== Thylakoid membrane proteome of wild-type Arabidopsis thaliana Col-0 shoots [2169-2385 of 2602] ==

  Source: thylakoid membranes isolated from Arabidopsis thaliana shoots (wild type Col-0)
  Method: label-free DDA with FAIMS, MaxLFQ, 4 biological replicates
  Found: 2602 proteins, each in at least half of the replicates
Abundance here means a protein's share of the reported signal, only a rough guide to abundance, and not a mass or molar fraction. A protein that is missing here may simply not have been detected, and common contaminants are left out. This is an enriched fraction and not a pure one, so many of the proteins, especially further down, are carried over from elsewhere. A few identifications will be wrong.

NUP133 (Nuclear pore complex protein NUP133) [F4IGA5]: 2.8 ppm, annotated in: nucleus and nuclear pore complex; At1g52600 (Peptidase S24/S26A/S26B/S26C family protein) [AT1G52600]: 2.8 ppm; PIP1-1 (Aquaporin PIP1-1) [P61837]: 2.8 ppm, annotated in: cell membrane; At5g07030 (Eukaryotic aspartyl protease family protein) [AT5G07030]: 2.8 ppm; CDS4 (Phosphatidate cytidylyltransferase 4, chloroplastic) [Q94A03]: 2.8 ppm, annotated in: plastid and chloroplast; HISN1A (ATP phosphoribosyltransferase 1, chloroplastic) [Q9S762]: 2.8 ppm, annotated in: plastid and chloroplast; KAT1 (3-ketoacyl-CoA thiolase 1, peroxisomal) [Q8LF48]: 2.7 ppm, annotated in: peroxisome; GET3A (ATPase GET3A) [Q949M9]: 2.7 ppm, annotated in: cytoplasm and cytosol; CPN10-2 (10 kDa chaperonin 2, chloroplastic) [O80504]: 2.7 ppm, annotated in: plastid and chloroplast; HPAT1 (Hydroxyproline O-arabinosyltransferase 1) [Q8W4E6]: 2.7 ppm, annotated in: Golgi; At1g60000 (RNA-binding (RRM/RBD/RNP motifs) family protein) [AT1G60000]: 2.7 ppm; At4g16180 (unknown protein) [AT4G16180]: 2.7 ppm; SYNO (Asparagine--tRNA ligase, chloroplastic/mitochondrial) [O48593]: 2.7 ppm, annotated in: plastid and chloroplast; At3g28220 (TRAF-like family protein) [AT3G28220]: 2.7 ppm; TPP2 (Tripeptidyl-peptidase 2) [F4JVN6]: 2.7 ppm; CCT5 (T-complex protein 1 subunit epsilon) [O04450]: 2.7 ppm, annotated in: cytoplasm; CLPF (Clp protease adapter protein ClpF, chloroplastic) [Q67Y99]: 2.7 ppm, annotated in: plastid and chloroplast; At4g39970 (Haloacid dehalogenase-like hydrolase domain-containing protein At4g39970) [Q680K2]: 2.7 ppm, annotated in: plastid and chloroplast; At3g45770 (Enoyl-[acyl-carrier-protein] reductase, mitochondrial) [Q8LCU7]: 2.7 ppm, annotated in: mitochondrion.
LSH6 (Protein LIGHT-DEPENDENT SHORT HYPOCOTYLS 6) [Q9LMK2]: 2.7 ppm, annotated in: nucleus; CSN7 (COP9 signalosome complex subunit 7) [Q94JU3]: 2.7 ppm, annotated in: cytoplasm and nucleus; APG (Anther-specific proline-rich protein APG) [P40602]: 2.7 ppm; RPN12A (26S proteasome non-ATPase regulatory subunit 8 homolog A) [Q9SGW3]: 2.7 ppm; At2g18770 (P-loop containing nucleoside triphosphate hydrolases superfamily protein) [AT2G18770]: 2.7 ppm; At5g46420 (16S rRNA processing protein RimM family) [AT5G46420]: 2.7 ppm; ATEXO70H7 (exocyst subunit exo70 family protein H7) [AT5G59730]: 2.7 ppm; LAP1 (Leucine aminopeptidase 1) [P30184]: 2.7 ppm, annotated in: cytoplasm; CAT1 (Catalase-1) [Q96528]: 2.7 ppm, annotated in: cytoplasm; TOZ (Protein TORMOZ EMBRYO DEFECTIVE) [Q9LFE2]: 2.7 ppm, annotated in: nucleus and nucleolus; PDE338 (Protein PIGMENT DEFECTIVE 338, chloroplastic) [Q9M9H4]: 2.7 ppm, annotated in: plastid and chloroplast; BDX (Protein BIIDXI) [Q8LAR0]: 2.7 ppm, annotated in: secreted and cell wall; VPS51 (Vacuolar protein sorting-associated protein 51 homolog) [Q0WQ75]: 2.7 ppm, annotated in: Golgi and recycling endosome; At2g39960 (Signal peptidase complex subunit 2) [P58684]: 2.6 ppm, annotated in: endoplasmic reticulum; COG5 (Conserved oligomeric Golgi complex subunit 5) [Q9C9V9]: 2.6 ppm, annotated in: Golgi; APR2 (5'-adenylylsulfate reductase 2, chloroplastic) [P92981]: 2.6 ppm, annotated in: plastid and chloroplast; FTSH3 (ATP-dependent zinc metalloprotease FTSH 3, mitochondrial) [Q84WU8]: 2.6 ppm, annotated in: mitochondrion; CBSX2 (CBS domain-containing protein CBSX2, chloroplastic) [Q9C5D0]: 2.6 ppm, annotated in: plastid and chloroplast; AT5G43960.1 (Nuclear transport factor 2 (NTF2) family protein with RNA binding (RRM-RBD-RNP motifs) domain): 2.6 ppm.
DEK3 (DEK domain-containing chromatin-associated protein 3) [Q9SUA1]: 2.6 ppm, annotated in: nucleus and nucleolus; At1g09900 (Pentatricopeptide repeat-containing protein At1g09900) [Q3EDF8]: 2.6 ppm; OVA1 (Methionine--tRNA ligase, chloroplastic/mitochondrial) [Q9M2T9]: 2.6 ppm, annotated in: plastid and chloroplast; SEP2 (Stress enhanced protein 2, chloroplastic) [Q9SJ02]: 2.6 ppm, annotated in: plastid and chloroplast; SOX (Sulfite oxidase) [Q9S850]: 2.6 ppm, annotated in: peroxisome; RAF24 (RAF-like serine/threonine-protein kinase 24) [O64768]: 2.6 ppm, annotated in: cytoplasm; At5g16810 (Protein kinase superfamily protein) [AT5G16810]: 2.6 ppm; At1g18850 (unknown protein) [AT1G18850]: 2.6 ppm; ATR2 (NADPH--cytochrome P450 reductase 2) [Q9SUM3]: 2.6 ppm, annotated in: endoplasmic reticulum; At1g15730 (Cobalamin biosynthesis CobW-like protein) [AT1G15730]: 2.6 ppm; ENO2 (Bifunctional enolase 2/transcriptional activator) [P25696]: 2.6 ppm, annotated in: cytoplasm and cytosol; PCK1 (Phosphoenolpyruvate carboxykinase (ATP) 1) [Q9T074]: 2.5 ppm, annotated in: cytoplasm; SCD2 (Coiled-coil domain-containing protein SCD2) [Q8RWD5]: 2.5 ppm, annotated in: cell membrane and cytoplasmic vesicle; AT3G55200.1 (Cleavage and polyadenylation specificity factor (CPSF) A subunit protein): 2.5 ppm; At2g20690 (lumazine-binding family protein) [AT2G20690]: 2.5 ppm; At1g15270 (Translation machinery associated TMA7) [AT1G15270]: 2.5 ppm; At3g47490 (HNH endonuclease) [AT3G47490]: 2.5 ppm; VPS18 (Vacuolar sorting protein 18) [F4IDS7]: 2.5 ppm, annotated in: endosome membrane and vacuole; B''BETA (Serine/threonine protein phosphatase 2A regulatory subunit B''beta) [Q5QIT3]: 2.5 ppm.
PDR2 (Probable manganese-transporting ATPase PDR2) [Q9LT02]: 2.5 ppm, annotated in: endoplasmic reticulum; PUR2 (Phosphoribosylamine--glycine ligase, chloroplastic) [P52420]: 2.5 ppm, annotated in: plastid and chloroplast; CLC2 (Clathrin light chain 2) [O04209]: 2.5 ppm, annotated in: cell membrane and cytoplasmic vesicle membrane; PBA1 (Proteasome subunit beta type-6) [Q8LD27]: 2.5 ppm, annotated in: cytoplasm and nucleus; GEP (Probable glutamyl endopeptidase, chloroplastic) [Q8VZF3]: 2.5 ppm, annotated in: plastid and chloroplast; At4g12790 (P-loop containing nucleoside triphosphate hydrolases superfamily protein) [AT4G12790]: 2.5 ppm; At5g13560 (unknown protein) [AT5G13560]: 2.5 ppm; UPL1 (E3 ubiquitin-protein ligase UPL1) [Q8GY23]: 2.4 ppm; At3g28720 (unknown protein) [AT3G28720]: 2.4 ppm; SEC6 (Exocyst complex component SEC6) [Q94AI6]: 2.4 ppm, annotated in: cytoplasm and cytosol; At4g08350 (Putative transcription elongation factor SPT5 homolog 1) [Q9STN3]: 2.4 ppm, annotated in: nucleus; HMGA (HMG-Y-related protein A) [Q43386]: 2.4 ppm, annotated in: nucleus and nucleolus; DXR (1-deoxy-D-xylulose 5-phosphate reductoisomerase, chloroplastic) [Q9XFS9]: 2.4 ppm, annotated in: plastid and chloroplast; emb1923 (embryo defective 1923) [AT4G28210]: 2.4 ppm; SEC5A (Exocyst complex component SEC5A) [Q8S3U9]: 2.4 ppm, annotated in: cytoplasm and cytosol; BXL7 (Probable beta-D-xylosidase 7) [Q9SGZ5]: 2.4 ppm, annotated in: secreted and extracellular space; RPL36A (Large ribosomal subunit protein eL36z) [O80929]: 2.4 ppm; CCT4 (T-complex protein 1 subunit delta) [Q9LV21]: 2.4 ppm, annotated in: cytoplasm; GAMMACA1 (Gamma carbonic anhydrase 1, mitochondrial) [Q9FWR5]: 2.4 ppm, annotated in: mitochondrion.
At3g02060 (ATP-dependent DNA helicase At3g02060, chloroplastic) [F4JFJ3]: 2.4 ppm, annotated in: plastid and chloroplast; IMPA4 (Importin subunit alpha-4) [O80480]: 2.4 ppm, annotated in: nucleus; ERF1-1 (Eukaryotic peptide chain release factor subunit 1-1) [Q39097]: 2.4 ppm, annotated in: cytoplasm; SWA2 (Protein SLOW WALKER 2) [F4IDC2]: 2.4 ppm, annotated in: nucleus and nucleolus; At5g59910 (Histone H2B.11) [P40283]: 2.4 ppm, annotated in: nucleus and chromosome; At5g18420 (unknown protein) [AT5G18420]: 2.4 ppm; AT1G34220.2 (Regulator of Vps4 activity in the MVB pathway protein): 2.4 ppm; LACS8 (Long chain acyl-CoA synthetase 8) [Q9SJD4]: 2.3 ppm; AGD7 (ADP-ribosylation factor GTPase-activating protein AGD7) [O80925]: 2.3 ppm, annotated in: Golgi; GC6 (Golgin candidate 6) [B0F9L4]: 2.3 ppm, annotated in: Golgi; ABCF3 (ABC transporter F family member 3) [Q8H0V6]: 2.3 ppm; At5g20660 (Zn-dependent exopeptidases superfamily protein) [AT5G20660]: 2.3 ppm; CYP19-1 (Peptidyl-prolyl cis-trans isomerase CYP19-1) [Q38900]: 2.3 ppm, annotated in: cytoplasm; ZHD1 (Zinc-finger homeodomain protein 2) [Q9SB61]: 2.3 ppm, annotated in: nucleus; At4g09750 (NAD(P)-binding Rossmann-fold superfamily protein) [AT4G09750]: 2.3 ppm; At4g27640 (ARM repeat superfamily protein) [AT4G27640]: 2.3 ppm; At5g16590 (Probable inactive receptor kinase At5g16590) [Q9FMD7]: 2.3 ppm, annotated in: cell membrane; DEX1 (Protein DEFECTIVE IN EXINE FORMATION 1) [F4IYM4]: 2.3 ppm, annotated in: cell membrane; CYP21-2 (Peptidyl-prolyl cis-trans isomerase CYP21-2) [Q8L8W5]: 2.3 ppm, annotated in: endoplasmic reticulum.
GNAT8 (GCN5-related N-acetyltransferase 8) [Q9ZV06]: 2.3 ppm, annotated in: cytoplasm and nucleus; DPE1 (4-alpha-glucanotransferase DPE1, chloroplastic/amyloplastic) [Q9LV91]: 2.3 ppm, annotated in: plastid and chloroplast; CSP3 (Cold shock domain-containing protein 3) [Q94C69]: 2.3 ppm, annotated in: nucleus and cytoplasm; PGDH3 (D-3-phosphoglycerate dehydrogenase 3, chloroplastic) [Q9LT69]: 2.2 ppm, annotated in: plastid and chloroplast; At5g66590 (CAP (Cysteine-rich secretory proteins, Antigen 5, and Pathogenesis-related 1 protein) superfamily protein) [AT5G66590]: 2.2 ppm; TPLATE (Protein TPLATE) [F4J8D3]: 2.2 ppm, annotated in: cytoplasm and cytoskeleton; BETA-OHASE 1 (Beta-carotene 3-hydroxylase 1, chloroplastic) [Q9SZZ8]: 2.2 ppm, annotated in: plastid and chloroplast; BCHC2 (BEACH domain-containing protein C2) [F4IG73]: 2.2 ppm; At2g42320 (nucleolar protein gar2-related) [AT2G42320]: 2.2 ppm; RAD52-1 (DNA repair RAD52-like protein 1, mitochondrial) [Q9FVV7]: 2.2 ppm, annotated in: mitochondrion and nucleus; AT1G03230.1 (Eukaryotic aspartyl protease family protein): 2.2 ppm; SNX2A (Sorting nexin 2A) [Q8L5Z7]: 2.2 ppm, annotated in: cytoplasm and endosome membrane; RAP (RAP domain-containing protein, chloroplastic) [Q8VZE7]: 2.2 ppm, annotated in: plastid and chloroplast; ETFA (Electron transfer flavoprotein subunit alpha, mitochondrial) [Q9C6I6]: 2.2 ppm, annotated in: mitochondrion; CYFBP (Fructose-1,6-bisphosphatase, cytosolic) [Q9MA79]: 2.2 ppm, annotated in: cytoplasm and nucleus; At4g23540 (ARM repeat superfamily protein) [AT4G23540]: 2.2 ppm; RH50 (DEAD-box ATP-dependent RNA helicase 50) [Q8GUG7]: 2.2 ppm; ETFQO (Electron transfer flavoprotein-ubiquinone oxidoreductase, mitochondrial) [O22854]: 2.2 ppm, annotated in: mitochondrion; CSN3 (COP9 signalosome complex subunit 3) [Q8W575]: 2.2 ppm, annotated in: cytoplasm and nucleus.
ASE2 (Amidophosphoribosyltransferase 2, chloroplastic) [Q9STG9]: 2.2 ppm, annotated in: plastid and chloroplast; PAT (Bifunctional aspartate aminotransferase and glutamate/aspartate-prephenate aminotransferase) [Q9SIE1]: 2.2 ppm, annotated in: plastid and chloroplast; UGGT (UDP-glucose:glycoprotein glucosyltransferase) [Q0WL80]: 2.2 ppm, annotated in: endoplasmic reticulum; CLPD (Chaperone protein ClpD, chloroplastic) [P42762]: 2.2 ppm, annotated in: plastid and chloroplast; At4g04320 (malonyl-CoA decarboxylase family protein) [AT4G04320]: 2.2 ppm; SIA1 (Sialyltransferase-like protein 1) [Q8VZJ0]: 2.2 ppm, annotated in: Golgi; At3g18860 (transducin family protein / WD-40 repeat family protein) [AT3G18860]: 2.1 ppm; SSL12 (Protein STRICTOSIDINE SYNTHASE-LIKE 12) [P94111]: 2.1 ppm, annotated in: vacuole; CSN2 (COP9 signalosome complex subunit 2) [Q8W207]: 2.1 ppm, annotated in: cytoplasm and nucleus; EMB2247 (Valine--tRNA ligase, chloroplastic/mitochondrial 2) [F4KE63]: 2.1 ppm, annotated in: plastid and chloroplast; ACA2 (Calcium-transporting ATPase 2, plasma membrane-type) [O81108]: 2.1 ppm, annotated in: endoplasmic reticulum; AK2 (Aspartokinase 2, chloroplastic) [O23653]: 2.1 ppm, annotated in: plastid and chloroplast; At2g36580 (Pyruvate kinase family protein) [AT2G36580]: 2.1 ppm; VRN1 (B3 domain-containing transcription factor VRN1) [Q8L3W1]: 2.1 ppm, annotated in: nucleus; At2g07360 (SH3 domain-containing protein) [AT2G07360]: 2.1 ppm; At2g22795 (unknown protein) [AT2G22795]: 2.1 ppm; SNF4 (Sucrose nonfermenting 4-like protein) [Q944A6]: 2.1 ppm, annotated in: nucleus and cytoplasm; DRP3B (Dynamin-related protein 3B) [Q8LFT2]: 2.1 ppm, annotated in: mitochondrion and peroxisome; RIBA3 (Monofunctional riboflavin biosynthesis protein RIBA 3, chloroplastic) [Q9FN89]: 2.1 ppm, annotated in: plastid and chloroplast.
At1g26460 (Pentatricopeptide repeat-containing protein At1g26460, mitochondrial) [Q9FZD1]: 2.1 ppm, annotated in: mitochondrion; At1g65020 (FUNCTIONS IN: molecular_function unknown) [AT1G65020]: 2 ppm; At5g25754 (RNA polymerase I-associated factor PAF67) [AT5G25754]: 2 ppm; ARP (DNA-(apurinic or apyrimidinic site) endonuclease, chloroplastic) [P45951]: 2 ppm, annotated in: plastid and chloroplast; SECA2 (Protein translocase subunit SECA2, chloroplastic) [D8WUA4]: 2 ppm, annotated in: plastid and chloroplast; At3g02510 (Regulator of chromosome condensation (RCC1) family protein) [AT3G02510]: 2 ppm; RER2 (Protein RETICULATA-RELATED 2, chloroplastic) [Q9C9Z3]: 2 ppm, annotated in: plastid and chloroplast; B''ALPHA (Serine/threonine protein phosphatase 2A regulatory subunit B''alpha) [Q9XGR4]: 2 ppm; FACE1 (CAAX prenyl protease 1 homolog) [Q8RX88]: 2 ppm, annotated in: endoplasmic reticulum; QS (Quinolinate synthase, chloroplastic) [Q9FGS4]: 2 ppm, annotated in: plastid and chloroplast; IQD31 (Protein IQ-DOMAIN 31) [Q8L4D8]: 2 ppm, annotated in: nucleus and cytoplasm; OVA6 (Proline--tRNA ligase, chloroplastic/mitochondrial) [Q9FYR6]: 2 ppm, annotated in: plastid and chloroplast; RH47 (DEAD-box ATP-dependent RNA helicase 47, mitochondrial) [Q8W4E1]: 2 ppm, annotated in: mitochondrion; EIF4G (Eukaryotic translation initiation factor 4G) [Q76E23]: 2 ppm; SEC8 (Exocyst complex component SEC8) [Q93YU5]: 1.9 ppm, annotated in: cytoplasm and cytosol; At1g33780 (Protein of unknown function (DUF179)) [AT1G33780]: 1.9 ppm; At5g05670 (signal recognition particle binding) [AT5G05670]: 1.9 ppm; At5g64030 (Probable methyltransferase PMT26) [Q8L7V3]: 1.9 ppm, annotated in: Golgi; AT5G41960.1 (unknown protein): 1.9 ppm.
SEC15B (Exocyst complex component SEC15B) [F4JHH5]: 1.9 ppm, annotated in: cytoplasm and cytosol; WRKY1 (WRKY transcription factor 1) [Q9SI37]: 1.9 ppm, annotated in: nucleus; CBSDUF2 (DUF21 domain-containing protein At4g14230) [Q4V3C7]: 1.9 ppm, annotated in: membrane; ABCD1 (ABC transporter D family member 1) [Q94FB9]: 1.9 ppm, annotated in: peroxisome and glyoxysome membrane; CYP19-3 (Peptidyl-prolyl cis-trans isomerase CYP19-3) [Q38867]: 1.9 ppm, annotated in: cytoplasm; BHP (Serine/threonine-protein kinase 12) [Q93Z30]: 1.9 ppm, annotated in: cytoplasm and cytosol; LRR-RLK (Probable leucine-rich repeat receptor-like serine/threonine-protein kinase At3g14840) [C0LGN2]: 1.9 ppm, annotated in: cell membrane; VAMP714 (Vesicle-associated membrane protein 714) [Q9FMR5]: 1.9 ppm, annotated in: Golgi; TDX (TPR repeat-containing thioredoxin TDX) [Q8VWG7]: 1.9 ppm; VLN4 (Villin-4) [O65570]: 1.9 ppm, annotated in: cytoplasm and cytoskeleton; At4g36680 (Small ribosomal subunit protein mL103 (rPPR7)) [Q9M065]: 1.9 ppm, annotated in: mitochondrion; OFUT15 (O-fucosyltransferase 15) [F4HYR4]: 1.9 ppm, annotated in: membrane; At5g22620 (Probable 2-carboxy-D-arabinitol-1-phosphatase) [Q9FNJ9]: 1.9 ppm, annotated in: plastid and chloroplast; TSBtype2 (tryptophan synthase beta type 2) [AT5G38530.1]: 1.9 ppm; THO2 (THO complex subunit 2) [F4IAT2]: 1.9 ppm, annotated in: nucleus; MPK3 (Mitogen-activated protein kinase 3) [Q39023]: 1.9 ppm, annotated in: cytoplasm and nucleus; GSA1 (Glutamate-1-semialdehyde 2,1-aminomutase 1, chloroplastic) [P42799]: 1.9 ppm, annotated in: plastid and chloroplast; RABA1F (Ras-related protein RABA1f) [Q9FJH0]: 1.8 ppm, annotated in: cell membrane; At5g08420 (RNA-binding KH domain-containing protein) [AT5G08420]: 1.8 ppm.
CENH3 (Histone H3-like centromeric protein CENH3) [Q8RVQ9]: 1.8 ppm, annotated in: chromosome and centromere; ALDH3H1 (Aldehyde dehydrogenase family 3 member H1) [Q70DU8]: 1.8 ppm; COG2 (Conserved oligomeric Golgi complex subunit 2) [F4JRR1]: 1.8 ppm, annotated in: Golgi; CSLC6 (Probable xyloglucan glycosyltransferase 6) [Q9SRT3]: 1.8 ppm, annotated in: Golgi; At3g03590 (SWIB/MDM2 domain superfamily protein) [AT3G03590]: 1.8 ppm; At3g57990 (unknown protein) [AT3G57990]: 1.8 ppm; VPS41 (Vacuolar protein sorting-associated protein 41 homolog) [P93043]: 1.8 ppm; GEM (GLABRA2 expression modulator) [Q8S8F8]: 1.8 ppm; FYPP1 (Phytochrome-associated serine/threonine-protein phosphatase 1) [Q9SX52]: 1.8 ppm, annotated in: cytoplasm; At2g31060 (elongation factor family protein) [AT2G31060]: 1.8 ppm; At3g15410 (Leucine-rich repeat (LRR) family protein) [AT3G15410]: 1.8 ppm; DDB1A (DNA damage-binding protein 1a) [Q9M0V3]: 1.8 ppm, annotated in: cytoplasm and nucleus; RH39 (DEAD-box ATP-dependent RNA helicase 39) [Q56X76]: 1.8 ppm; PP2AB1 (Serine/threonine protein phosphatase 2A 55 kDa regulatory subunit B alpha isoform) [Q38821]: 1.8 ppm; ASPG1 (Protein ASPARTIC PROTEASE IN GUARD CELL 1) [Q9LS40]: 1.8 ppm, annotated in: endoplasmic reticulum; RABC1 (Ras-related protein RABC1) [O23657]: 1.7 ppm, annotated in: cell membrane; AT5G05520.1 (Outer membrane OMP85 family protein): 1.7 ppm; At5g65750 (2-oxoglutarate dehydrogenase, E1 component) [AT5G65750]: 1.7 ppm; At3g05900 (neurofilament protein-related) [AT3G05900]: 1.7 ppm.
SBE2.1 (1,4-alpha-glucan-branching enzyme 2-1, chloroplastic/amyloplastic) [O23647]: 1.7 ppm, annotated in: plastid and chloroplast; PAF1 (Proteasome subunit alpha type-1-A) [P34066]: 1.7 ppm, annotated in: cytoplasm and nucleus; GAMMA-ADR (AP-1 complex subunit gamma-1) [Q84K16]: 1.7 ppm, annotated in: Golgi and cytoplasmic vesicle; SSL9 (Protein STRICTOSIDINE SYNTHASE-LIKE 9) [Q9M1J6]: 1.7 ppm, annotated in: vacuole; At3g19240 (Vacuolar import/degradation, Vid27-related protein) [AT3G19240]: 1.7 ppm; EIF3G1 (eukaryotic translation initiation factor 3G1) [AT3G11400]: 1.7 ppm; At5g19750 (Peroxisomal membrane 22 kDa (Mpv17/PMP22) family protein) [AT5G19750]: 1.7 ppm; RH5 (DEAD-box ATP-dependent RNA helicase 5) [Q9C551]: 1.7 ppm, annotated in: nucleus and nucleolus; PSL5 (Probable glucan 1,3-alpha-glucosidase) [Q9FN05]: 1.7 ppm, annotated in: endoplasmic reticulum; BCA5 (Beta carbonic anhydrase 5, chloroplastic) [Q94CE3]: 1.7 ppm, annotated in: plastid and chloroplast; HISN7 (Bifunctional phosphatase IMPL2, chloroplastic) [Q6NPM8]: 1.6 ppm, annotated in: plastid and chloroplast; KAKU4 (Protein KAKU4) [Q949W6]: 1.6 ppm, annotated in: nucleus; PLDGAMMA1 (Phospholipase D gamma 1) [Q9T053]: 1.6 ppm, annotated in: cytoplasm and membrane; At5g20950 (Glycosyl hydrolase family protein) [AT5G20950]: 1.6 ppm; At5g43745 (Putative ion channel POLLUX-like 2) [Q940Y9]: 1.6 ppm, annotated in: membrane; At5g18400 (Anamorsin homolog) [Q8L7Z3]: 1.6 ppm, annotated in: cytoplasm and mitochondrion; C50 (Chaperone protein dnaJ 50) [Q8GUN6]: 1.6 ppm, annotated in: endoplasmic reticulum; BRIX1-2 (Ribosome biogenesis protein BRX1 homolog 2) [Q9C928]: 1.6 ppm, annotated in: nucleus and nucleolus; At3g15290 (3-hydroxyacyl-CoA dehydrogenase family protein) [AT3G15290]: 1.6 ppm.
UPF1 (Regulator of nonsense transcripts 1 homolog) [Q9FJR0]: 1.6 ppm, annotated in: cytoplasm and p-body; EMB976 (Pentatricopeptide repeat-containing protein At5g27270) [O04647]: 1.6 ppm; At1g43690 (ubiquitin interaction motif-containing protein) [AT1G43690]: 1.6 ppm; AGO1 (Protein argonaute 1) [O04379]: 1.6 ppm, annotated in: cytoplasm; At5g66550 (Maf-like protein) [AT5G66550]: 1.6 ppm; INVA (Alkaline/neutral invertase A, mitochondrial) [Q9FXA8]: 1.6 ppm, annotated in: mitochondrion; At3g27230 (S-adenosyl-L-methionine-dependent methyltransferases superfamily protein) [AT3G27230]: 1.6 ppm; SE (Serrate RNA effector molecule) [Q9ZVD0]: 1.6 ppm, annotated in: nucleus.